## Efhd2 – EF-hand domain-containing protein D2 in Rattus norvegicus

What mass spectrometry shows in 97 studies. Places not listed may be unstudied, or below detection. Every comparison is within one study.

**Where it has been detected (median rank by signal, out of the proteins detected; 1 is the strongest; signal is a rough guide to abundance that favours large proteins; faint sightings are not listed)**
- medial prefrontal cortex — #180 of 4500 (1 study)
- nucleus accumbens — #340 of 5900 (2 studies, 160 to 520)
- cerebral cortex — #320 of 3900 (1 study)
- frontal cortex — #430 of 5800 (2 studies, 350 to 500)
- NR8383 cells — #360 of 3700 (2 studies, 290 to 430)
- visual cortex — #270 of 1900 (1 study)
- neocortex — #410 of 3300 (1 study)
- spleen — #380 of 2600 (1 study)
- cerebellar white matter — #520 of 4900 (1 study)
- lateral septum — #480 of 3800 (1 study)
- brain — #470 of 3200 (9 studies, middle half 430 to 690)
- hippocampus — #590 of 4200 (10 studies, middle half 470 to 690)
- cerebellum molecular layer — #700 of 5100 (1 study)
- spinal cord — #760 of 5500 (4 studies, 100 to 1300)
- bronchoalveolar lavage fluid — #230 of 470 (1 study)
- thymus — #690 of 3800 (1 study)
- trigeminal ganglion — #790 of 4800 (1 study)
- lung — #850 of 5100 (3 studies, 580 to 1100)
- NR8383 macrophages — #470 of 1300 (1 study)
- RCS cells — #790 of 3400 (1 study)
- cardiomyocytes — #820 of 3500 (4 studies, 360 to 950)
- glomerulus — #1100 of 6200 (1 study)
- medial amygdala — #1100 of 4500 (1 study)
- neurointermediate lobe of pituitary — #1400 of 7400 (2 studies, 1300 to 1500)
- oligodendrocyte precursor cells — #980 of 3400 (1 study)
- retina — #440 of 690 (1 study)
- heart primordium — #1400 of 7200 (1 study)
- bone marrow mesenchymal stromal cells — #1500 of 7300 (1 study)
- kidney tubules — #1400 of 5900 (1 study)
- right atrium — #1400 of 5700 (1 study)
- C6 cells — #700 of 1300 (1 study)
- colon — #820 of 1800 (1 study)
- Sertoli cells — #1300 of 4400 (1 study)
- left atrium — #1500 of 5600 (1 study)
- heart — #1300 of 4200 (9 studies, middle half 1000 to 1800)
- prostate — #1300 of 3900 (1 study)
- cardiac fibroblasts — #1100 of 2800 (1 study)
- cortical neurons — #1200 of 3300 (2 studies, 1100 to 1300)
- liver — #1400 of 3500 (10 studies, middle half 1300 to 1500)
- kidney — #1700 of 5100 (5 studies, 1200 to 2300)
- cochlea — #1100 of 2000 (1 study)
- PC12 cells — #1400 of 3600 (3 studies, 1200 to 1700)
- primitive heart tube — #2000 of 7100 (1 study)
- cardiomyocyte-neuron co-culture — #1200 of 2500 (1 study)
- astrocytes — #1500 of 3700 (1 study)
- heart ventricle — #1200 of 2100 (1 study)
- testis — #1500 of 3000 (4 studies, 1200 to 1800)
- atrial cardiomyocytes — #1900 of 4400 (1 study)
- INS-1 832/13 cells — #1700 of 3200 (1 study)
- right ventricle — #2500 of 5300 (1 study)
- heart left ventricle — #2000 of 3400 (3 studies, 790 to 2000)
- INS-1 cells — #2500 of 5000 (1 study)
- skeletal muscle — #2100 of 3400 (1 study)
- left ventricle — #2900 of 5400 (1 study)
- spermatids — #2600 of 4200 (1 study)
- spermatocytes — #2800 of 4300 (1 study)
- submandibular gland — #3000 of 4700 (1 study)
- INS-1E cells — #4600 of 10000 (1 study)
- cultured neuronal cells — #3900 of 6300 (1 study)

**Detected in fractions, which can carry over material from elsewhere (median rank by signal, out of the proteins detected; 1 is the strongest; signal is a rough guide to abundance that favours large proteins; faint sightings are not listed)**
- frontal cortex, synaptosomes — #430 of 6700 (1 study)
- prefrontal cortex, synaptosol — #160 of 850 (1 study)
- prefrontal cortex, synaptosomes — #300 of 1800 (1 study)
- prefrontal cortex, non-synaptic mitochondria — #240 of 960 (1 study)
- hippocampus, synaptosomes — #400 of 1800 (1 study)
- liver, microsomes — #700 of 5400 (1 study)
- hippocampus, synaptoneurosomes — #720 of 3800 (1 study)
- striatum, membranes — #660 of 2400 (1 study)
- cultured neurons, membranes — #680 of 2300 (1 study)
- INS-1E cells, cytoplasm — #1800 of 6800 (1 study)

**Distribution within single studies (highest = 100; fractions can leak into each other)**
- right atrium 100, left atrium 99, right ventricle 41, left ventricle 25
- brain 100, spleen 66, lung 41, testis 15, down to skeletal muscle 6
- lung 100, testis 38, kidney 27, skeletal muscle 25
- angiotumoroids 100, microvascular fragment spheroids 71, tumor cell spheroids 49
- fractions of INS-1E cells: cytoplasm 100, whole 22, nucleus 5, membranes 3

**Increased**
- angiotumoroids of primary rat breast tumor cells co-cultured with adipose-derived microvascular fragments in low-attachment culture vs spheroids of primary rat breast tumor cells grown in low-attachment culture | angiotumoroid (tumor cells plus microvascular fragments) vs tumor cell spheroid | 1.9-fold (n=4)

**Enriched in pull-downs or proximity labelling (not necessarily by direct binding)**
- pull-downs from primary rat cortical neuron cultures | Lys63-ubiquitin pull-down vs control pull-down | 180-fold (n=3)

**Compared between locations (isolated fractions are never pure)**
- Rattus norvegicus | brain vs liver | 4-fold higher (n=3)
- Rattus norvegicus | C6 glioma cells vs astrocytes | 1.7-fold higher (n=11)
- Rattus norvegicus INS-1E cells | cytoplasm vs total lysate | 3.4-fold higher (n=3)
- Rattus norvegicus INS-1E cells | membrane fraction vs total lysate | 9.6-fold lower (n=3)
- Rattus norvegicus INS-1E cells | nucleus vs total lysate | 4.9-fold lower (n=3)
- Rattus norvegicus | kidney vs lung | 4.1-fold lower (n=8, technical repeats)
- heart tissue of rats | left atrium vs left ventricle | 3.9-fold higher (n=3)
- Rattus norvegicus | liver vs brain | 11-fold lower (n=8, technical repeats)
- Rattus norvegicus | lung vs kidney | 3.4-fold higher (n=4)
- heart tissue of rats | right atrium vs right ventricle | 2.5-fold higher (n=3)

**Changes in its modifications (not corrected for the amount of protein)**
- S73 phosphorylation (Q4FZY0): differentiated rat L6 myotubes | DNP vs untreated | 3-fold lower (n=4)
- S73 phosphorylation (Q4FZY0): differentiated rat L6 myotubes | aripiprazole vs untreated | 2-fold lower (n=4)